== APZ42_020221 Integrin-linked protein kinase in Daphnia magna ==

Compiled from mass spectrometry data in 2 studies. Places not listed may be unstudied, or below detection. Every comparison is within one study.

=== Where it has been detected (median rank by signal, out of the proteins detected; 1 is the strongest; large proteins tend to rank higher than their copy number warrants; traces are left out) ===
- whole body — #1500 of 4400 (1 study)
- whole organism — #1200 of 2300 (1 study)
- gut — #2700 of 5000 (1 study)